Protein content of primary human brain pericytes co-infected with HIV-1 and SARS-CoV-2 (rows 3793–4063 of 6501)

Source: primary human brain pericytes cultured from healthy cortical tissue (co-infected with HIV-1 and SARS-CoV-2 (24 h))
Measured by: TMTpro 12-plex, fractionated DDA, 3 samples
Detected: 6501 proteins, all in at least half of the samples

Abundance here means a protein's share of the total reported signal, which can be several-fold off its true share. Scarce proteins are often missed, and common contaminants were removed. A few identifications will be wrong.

gene	protein_id	protein	amount (ppm)
TRIM47	Q96LD4	E3 ubiquitin-protein ligase TRIM47	22
ANKRD17	O75179	Ankyrin repeat domain-containing protein 17	22
AGO1	Q9UL18	Protein argonaute-1	22
INTS10	Q9NVR2	Integrator complex subunit 10	22
SNX15	Q9NRS6	Sorting nexin-15	22
MPC1	Q9Y5U8	Mitochondrial pyruvate carrier 1	22
TUBA1A	Q71U36	Tubulin alpha-1A chain	22
ATG12	O94817	Ubiquitin-like protein ATG12	22
NUMB	P49757	Protein numb homolog	22
ACACB	O00763	Acetyl-CoA carboxylase 2	22
MSTO1	Q9BUK6	Protein misato homolog 1	22
FAM20B	O75063	Glycosaminoglycan xylosylkinase	22
EEF2K	O00418	Eukaryotic elongation factor 2 kinase	22
GDE1	Q9NZC3	Glycerophosphodiester phosphodiesterase 1	22
RPL26L1	Q9UNX3	Ribosomal protein uL24-like	22
C4orf33	Q8N1A6	UPF0462 protein C4orf33	22
CDK11B	P21127	Cyclin-dependent kinase 11B	22
UBAC2	Q8NBM4	Ubiquitin-associated domain-containing protein 2	22
ISOC2	Q96AB3	Isochorismatase domain-containing protein 2	22
HGH1	Q9BTY7	Protein HGH1 homolog	22
SSU72	Q9NP77	RNA polymerase II subunit A C-terminal domain phosphatase SSU72	22
PPOX	P50336	Protoporphyrinogen oxidase	22
TRAPPC5	Q8IUR0	Trafficking protein particle complex subunit 5	22
DDX3Y	O15523	ATP-dependent RNA helicase DDX3Y	22
AFG2A	Q8NB90	ATPase family gene 2 protein homolog A	22
DIMT1	Q9UNQ2	Dimethyladenosine transferase	22
POLE3	Q9NRF9	DNA polymerase epsilon subunit 3	22
BCKDHB	P21953	2-oxoisovalerate dehydrogenase subunit beta, mitochondrial	22
ARMH3	Q5T2E6	Armadillo-like helical domain-containing protein 3	22
CDC34	P49427	Ubiquitin-conjugating enzyme E2 R1	22
UTP3	Q9NQZ2	Something about silencing protein 10	22
NRBF2	Q96F24	Nuclear receptor-binding factor 2	22
C4A	P0C0L4	Complement C4-A	22
SPAG7	O75391	Sperm-associated antigen 7	22
PRCC	Q92733	Proline-rich protein PRCC	22
TBC1D30	Q9Y2I9	TBC1 domain family member 30	21
SFSWAP	Q12872	Splicing factor, suppressor of white-apricot homolog	21
TEX2	Q8IWB9	Testis-expressed protein 2	21
CNOT3	O75175	CCR4-NOT transcription complex subunit 3	21
POMP	Q9Y244	Proteasome maturation protein	21
USP19	O94966	Ubiquitin carboxyl-terminal hydrolase 19	21
SURF4	O15260	Surfeit locus protein 4	21
DNAJB2	P25686	DnaJ homolog subfamily B member 2	21
PUS7	Q96PZ0	Pseudouridylate synthase 7 homolog	21
WDR91	A4D1P6	WD repeat-containing protein 91	21
CNRIP1	Q96F85	CB1 cannabinoid receptor-interacting protein 1	21
FAM83H	Q6ZRV2	Protein FAM83H	21
RRP7A	Q9Y3A4	Ribosomal RNA-processing protein 7 homolog A	21
WIPF1	O43516	WAS/WASL-interacting protein family member 1	21
NDUFAF3	Q9BU61	NADH dehydrogenase [ubiquinone] 1 alpha subcomplex assembly factor 3	21
SYNRG	Q9UMZ2	Synergin gamma	21
FPR1	P21462	fMet-Leu-Phe receptor	21
MRPS17	Q9Y2R5	Small ribosomal subunit protein uS17m	21
TMEM70	Q9BUB7	Transmembrane protein 70, mitochondrial	21
PLEKHA2	Q9HB19	Pleckstrin homology domain-containing family A member 2	21
ECSIT	Q9BQ95	Evolutionarily conserved signaling intermediate in Toll pathway, mitochondrial	21
FAM111A	Q96PZ2	Serine protease FAM111A	21
NFIA	Q12857	Nuclear factor 1 A-type	21
FBXO7	Q9Y3I1	F-box only protein 7	21
IRF2BP1	Q8IU81	Interferon regulatory factor 2-binding protein 1	21
MRPS24	Q96EL2	Small ribosomal subunit protein uS3m	21
TRIM22	Q8IYM9	E3 ubiquitin-protein ligase TRIM22	21
CCDC69	A6NI79	Coiled-coil domain-containing protein 69	21
FGFR1OP2	Q9NVK5	FGFR1 oncogene partner 2	21
TBK1	Q9UHD2	Serine/threonine-protein kinase TBK1	21
PTPRM	P28827	Receptor-type tyrosine-protein phosphatase mu	21
MYD88	Q99836	Myeloid differentiation primary response protein MyD88	21
MYLK	Q15746	Myosin light chain kinase, smooth muscle	21
SNX18	Q96RF0	Sorting nexin-18	21
ABCC4	O15439	ATP-binding cassette sub-family C member 4	21
MDP1	Q86V88	Magnesium-dependent phosphatase 1	21
FN3KRP	Q9HA64	Ketosamine-3-kinase	21
GJA1	P17302	Gap junction alpha-1 protein	21
CAP2	P40123	Adenylyl cyclase-associated protein 2	21
HDDC2	Q7Z4H3	5'-deoxynucleotidase HDDC2	21
SLC6A6	P31641	Sodium- and chloride-dependent taurine transporter	21
DDX52	Q9Y2R4	Probable ATP-dependent RNA helicase DDX52	21
DCAF6	Q58WW2	DDB1- and CUL4-associated factor 6	21
SMAP1	Q8IYB5	Stromal membrane-associated protein 1	21
STARD13	Q9Y3M8	StAR-related lipid transfer protein 13	21
EIF4ENIF1	Q9NRA8	Eukaryotic translation initiation factor 4E transporter	21
VPS37A	Q8NEZ2	Vacuolar protein sorting-associated protein 37A	21
FHIP2A	Q5W0V3	FHF complex subunit HOOK interacting protein 2A	21
CCM2	Q9BSQ5	Cerebral cavernous malformations 2 protein	21
LPAR1	Q92633	Lysophosphatidic acid receptor 1	21
XPO4	Q9C0E2	Exportin-4	21
AXL	P30530	Tyrosine-protein kinase receptor UFO	21
CIAO2B	Q9Y3D0	Cytosolic iron-sulfur assembly component 2B	21
LYSMD2	Q8IV50	LysM and putative peptidoglycan-binding domain-containing protein 2	21
PYCR3	Q53H96	Pyrroline-5-carboxylate reductase 3	21
TIMM29	Q9BSF4	Mitochondrial import inner membrane translocase subunit Tim29	21
ITPRIP	Q8IWB1	Inositol 1,4,5-trisphosphate receptor-interacting protein	21
ERCC2	P18074	General transcription and DNA repair factor IIH helicase subunit XPD	21
HEATR3	Q7Z4Q2	HEAT repeat-containing protein 3	21
ROBO1	Q9Y6N7	Roundabout homolog 1	21
CEP295	Q9C0D2	Centrosomal protein of 295 kDa	21
CALCOCO1	Q9P1Z2	Calcium-binding and coiled-coil domain-containing protein 1	21
BAD	Q92934	Bcl2-associated agonist of cell death	21
RABIF	P47224	Guanine nucleotide exchange factor MSS4	21
HDAC6	Q9UBN7	Protein deacetylase HDAC6	21
ANAPC5	Q9UJX4	Anaphase-promoting complex subunit 5	21
MRPL10	Q7Z7H8	Large ribosomal subunit protein uL10m	21
GPATCH8	Q9UKJ3	G patch domain-containing protein 8	21
NME4	O00746	Nucleoside diphosphate kinase, mitochondrial	21
USP8	P40818	Ubiquitin carboxyl-terminal hydrolase 8	20
TIMM13	Q9Y5L4	Mitochondrial import inner membrane translocase subunit Tim13	20
GCDH	Q92947	Glutaryl-CoA dehydrogenase, mitochondrial	20
MRPL20	Q9BYC9	Large ribosomal subunit protein bL20m	20
THNSL1	Q8IYQ7	Threonine synthase-like 1	20
GSDMD	P57764	Gasdermin-D	20
THADA	Q6YHU6	tRNA (32-2'-O)-methyltransferase regulator THADA	20
KLC4	Q9NSK0	Kinesin light chain 4	20
GORASP1	Q9BQQ3	Golgi reassembly-stacking protein 1	20
SLC27A4	Q6P1M0	Long-chain fatty acid transport protein 4	20
POLR1B	Q9H9Y6	DNA-directed RNA polymerase I subunit RPA2	20
EIF2D	P41214	Eukaryotic translation initiation factor 2D	20
RPP30	P78346	Ribonuclease P protein subunit p30	20
TANC1	Q9C0D5	Protein TANC1	20
UBN1	Q9NPG3	Ubinuclein-1	20
RPL7L1	Q6DKI1	Ribosomal protein uL30-like	20
ACTR1B	P42025	Beta-centractin	20
ARMC8	Q8IUR7	Armadillo repeat-containing protein 8	20
SHOC2	Q9UQ13	Leucine-rich repeat protein SHOC-2	20
TGFBRAP1	Q8WUH2	Transforming growth factor-beta receptor-associated protein 1	20
DPAGT1	Q9H3H5	UDP-N-acetylglucosamine--dolichyl-phosphate N-acetylglucosaminephosphotransferase	20
RTN4IP1	Q8WWV3	NAD(P)H oxidoreductase RTN4IP1, mitochondrial	20
ARMC1	Q9NVT9	Armadillo repeat-containing protein 1	20
SAMD4B	Q5PRF9	Protein Smaug homolog 2	20
PRPF38A	Q8NAV1	Pre-mRNA-splicing factor 38A	20
EAF1	Q96JC9	ELL-associated factor 1	20
STK38	Q15208	Serine/threonine-protein kinase 38	20
HSD17B8	Q92506	(3R)-3-hydroxyacyl-CoA dehydrogenase	20
FAM234A	Q9H0X4	Protein FAM234A	20
NQO2	P16083	Ribosyldihydronicotinamide dehydrogenase [quinone]	20
ETV6	P41212	Transcription factor ETV6	20
ZC3H7B	Q9UGR2	Zinc finger CCCH domain-containing protein 7B	20
HSF1	Q00613	Heat shock factor protein 1	20
CAPN5	O15484	Calpain-5	20
APPL2	Q8NEU8	DCC-interacting protein 13-beta	20
ANTXR1	Q9H6X2	Anthrax toxin receptor 1	20
AKAP11	Q9UKA4	A-kinase anchor protein 11	20
GTF2E1	P29083	General transcription factor IIE subunit 1	20
RPS6KA1	Q15418	Ribosomal protein S6 kinase alpha-1	20
C1GALT1	Q9NS00	Glycoprotein-N-acetylgalactosamine 3-beta-galactosyltransferase 1	20
EXOSC5	Q9NQT4	Exosome complex component RRP46	20
GSTM2	P28161	Glutathione S-transferase Mu 2	20
KIF11	P52732	Kinesin-like protein KIF11	20
TAOK3	Q9H2K8	Serine/threonine-protein kinase TAO3	20
UBR1	Q8IWV7	E3 ubiquitin-protein ligase UBR1	20
SMAP2	Q8WU79	Stromal membrane-associated protein 2	20
BOLA3	Q53S33	BolA-like protein 3	20
THEM6	Q8WUY1	Protein THEM6	20
MARCHF5	Q9NX47	E3 ubiquitin-protein ligase MARCHF5	20
QRSL1	Q9H0R6	Glutamyl-tRNA(Gln) amidotransferase subunit A, mitochondrial	20
SURF6	O75683	Surfeit locus protein 6	20
RB1	P06400	Retinoblastoma-associated protein	20
PNPO	Q9NVS9	Pyridoxine-5'-phosphate oxidase	20
ACOT8	O14734	Acyl-coenzyme A thioesterase 8	20
CTDP1	Q9Y5B0	RNA polymerase II subunit A C-terminal domain phosphatase	20
RAP1A	P62834	Ras-related protein Rap-1A	20
C11orf54	Q9H0W9	Ester hydrolase C11orf54	20
ASAP2	O43150	Arf-GAP with SH3 domain, ANK repeat and PH domain-containing protein 2	20
CSF1	P09603	Macrophage colony-stimulating factor 1	20
IKBKB	O14920	Inhibitor of nuclear factor kappa-B kinase subunit beta	20
PNPLA8	Q9NP80	Calcium-independent phospholipase A2-gamma	20
HIRIP3	Q9BW71	HIRA-interacting protein 3	19
MCUR1	Q96AQ8	Mitochondrial calcium uniporter regulator 1	19
SEMA4B	Q9NPR2	Semaphorin-4B	19
RSL24D1	Q9UHA3	Probable ribosome biogenesis protein RLP24	19
MTPAP	Q9NVV4	Poly(A) RNA polymerase, mitochondrial	19
BCL9L	Q86UU0	B-cell CLL/lymphoma 9-like protein	19
INTS5	Q6P9B9	Integrator complex subunit 5	19
RABGEF1	Q9UJ41	Rab5 GDP/GTP exchange factor	19
RHBDF1	Q96CC6	Inactive rhomboid protein 1	19
ZBED3	Q96IU2	Zinc finger BED domain-containing protein 3	19
MANEA	Q5SRI9	Glycoprotein endo-alpha-1,2-mannosidase	19
ATF1	P18846	Cyclic AMP-dependent transcription factor ATF-1	19
CHMP7	Q8WUX9	Charged multivesicular body protein 7	19
DOCK11	Q5JSL3	Dedicator of cytokinesis protein 11	19
POP7	O75817	Ribonuclease P protein subunit p20	19
STK11IP	Q8N1F8	Serine/threonine-protein kinase 11-interacting protein	19
MIDEAS	Q6PJG2	Mitotic deacetylase-associated SANT domain protein	19
PCID2	Q5JVF3	PCI domain-containing protein 2	19
RNASEH2B	Q5TBB1	Ribonuclease H2 subunit B	19
VPS51	Q9UID3	Vacuolar protein sorting-associated protein 51 homolog	19
POLR2J	P52435	DNA-directed RNA polymerase II subunit RPB11-a	19
FUCA1	P04066	Tissue alpha-L-fucosidase	19
C8orf82	Q6P1X6	UPF0598 protein C8orf82	19
MOXD1	Q6UVY6	DBH-like monooxygenase protein 1	19
USP4	Q13107	Ubiquitin carboxyl-terminal hydrolase 4	19
CENPF	P49454	Centromere protein F	19
ANAPC2	Q9UJX6	Anaphase-promoting complex subunit 2	19
PECR	Q9BY49	Peroxisomal trans-2-enoyl-CoA reductase	19
Q6ZSR9	Q6ZSR9	Uncharacterized protein FLJ45252	19
TNFRSF1A	P19438	Tumor necrosis factor receptor superfamily member 1A	19
UBE2G2	P60604	Ubiquitin-conjugating enzyme E2 G2	19
FGF2	P09038	Fibroblast growth factor 2	19
DCUN1D5	Q9BTE7	DCN1-like protein 5	19
PRIM2	P49643	DNA primase large subunit	19
PPP2R5A	Q15172	Serine/threonine-protein phosphatase 2A 56 kDa regulatory subunit alpha isoform	19
ZNF593	O00488	Zinc finger protein 593	19
PALS1	Q8N3R9	Protein PALS1	19
VPS8	Q8N3P4	Vacuolar protein sorting-associated protein 8 homolog	19
PIP4K2B	P78356	Phosphatidylinositol 5-phosphate 4-kinase type-2 beta	19
UTP6	Q9NYH9	U3 small nucleolar RNA-associated protein 6 homolog	19
DR1	Q01658	Protein Dr1	19
GALT	P07902	Galactose-1-phosphate uridylyltransferase	19
RTL8C	A6ZKI3	Retrotransposon Gag-like protein 8C	19
EPHA2	P29317	Ephrin type-A receptor 2	19
RPP25L	Q8N5L8	Ribonuclease P protein subunit p25-like protein	19
WDR6	Q9NNW5	tRNA (34-2'-O)-methyltransferase regulator WDR6	19
PHLDA1	Q8WV24	Pleckstrin homology-like domain family A member 1	19
IMP3	Q9NV31	U3 small nucleolar ribonucleoprotein protein IMP3	19
SLC52A2	Q9HAB3	Solute carrier family 52, riboflavin transporter, member 2	19
ENDOG	Q14249	Endonuclease G, mitochondrial	19
RIN1	Q13671	Ras and Rab interactor 1	19
ITPR2	Q14571	Inositol 1,4,5-trisphosphate-gated calcium channel ITPR2	19
SMPD4	Q9NXE4	Sphingomyelin phosphodiesterase 4	19
BCL2L1	Q07817	Bcl-2-like protein 1	19
NUF2	Q9BZD4	Kinetochore protein Nuf2	19
COPS8	Q99627	COP9 signalosome complex subunit 8	19
MAPRE2	Q15555	Microtubule-associated protein RP/EB family member 2	19
PHLDB2	Q86SQ0	Pleckstrin homology-like domain family B member 2	19
NF1	P21359	Neurofibromin	19
SP3	Q02447	Transcription factor Sp3	19
GATD1	Q8NB37	Glutamine amidotransferase-like class 1 domain-containing protein 1	19
GTF3C5	Q9Y5Q8	General transcription factor 3C polypeptide 5	19
SCAF4	O95104	SR-related and CTD-associated factor 4	19
DCAF7	P61962	DDB1- and CUL4-associated factor 7	19
TGFB1I1	O43294	Transforming growth factor beta-1-induced transcript 1 protein	19
SCLY	Q96I15	Selenocysteine lyase	19
ERI3	O43414	ERI1 exoribonuclease 3	19
C8orf33	Q9H7E9	UPF0488 protein C8orf33	19
PFDN6	O15212	Prefoldin subunit 6	18
CHUK	O15111	Inhibitor of nuclear factor kappa-B kinase subunit alpha	18
PARD3	Q8TEW0	Partitioning defective 3 homolog	18
NDUFAF1	Q9Y375	Complex I intermediate-associated protein 30, mitochondrial	18
FLYWCH2	Q96CP2	FLYWCH family member 2	18
CEBPD	P49716	CCAAT/enhancer-binding protein delta	18
SETD1A	O15047	Histone-lysine N-methyltransferase SETD1A	18
LLPH	Q9BRT6	Protein LLP homolog	18
CEP250	Q9BV73	Centrosome-associated protein CEP250	18
SUMF1	Q8NBK3	Formylglycine-generating enzyme	18
SRGAP1	Q7Z6B7	SLIT-ROBO Rho GTPase-activating protein 1	18
MOCOS	Q96EN8	Molybdenum cofactor sulfurase	18
ATP7A	Q04656	Copper-transporting ATPase 1	18
USP11	P51784	Ubiquitin carboxyl-terminal hydrolase 11	18
MSRB3	Q8IXL7	Methionine-R-sulfoxide reductase B3	18
CDC42EP1	Q00587	Cdc42 effector protein 1	18
ELMOD2	Q8IZ81	ELMO domain-containing protein 2	18
CCDC137	Q6PK04	Coiled-coil domain-containing protein 137	18
RNF185	Q96GF1	E3 ubiquitin-protein ligase RNF185	18
EFR3A	Q14156	Protein EFR3 homolog A	18
MPHOSPH6	Q99547	M-phase phosphoprotein 6	18
KIF13A	Q9H1H9	Kinesin-like protein KIF13A	18
SMYD5	Q6GMV2	Protein-lysine N-trimethyltransferase SMYD5	18
ATP6AP2	O75787	Renin receptor	18
COPS7B	Q9H9Q2	COP9 signalosome complex subunit 7b	18
COG8	Q96MW5	Conserved oligomeric Golgi complex subunit 8	18
FADS1	O60427	Acyl-CoA (8-3)-desaturase	18
INTS12	Q96CB8	Integrator complex subunit 12	18
PDRG1	Q9NUG6	p53 and DNA damage-regulated protein 1	18
RBM5	P52756	RNA-binding protein 5	18
CHD1	O14646	Chromodomain-helicase-DNA-binding protein 1	18
EIF1AD	Q8N9N8	Probable RNA-binding protein EIF1AD	18
C1D	Q13901	Nuclear nucleic acid-binding protein C1D	18
RAP2B	P61225	Ras-related protein Rap-2b	18
FASTKD5	Q7L8L6	FAST kinase domain-containing protein 5, mitochondrial	18
SNUPN	O95149	Snurportin-1	18
TRAPPC6B	Q86SZ2	Trafficking protein particle complex subunit 6B	18
LRRC8A	Q8IWT6	Volume-regulated anion channel subunit LRRC8A	18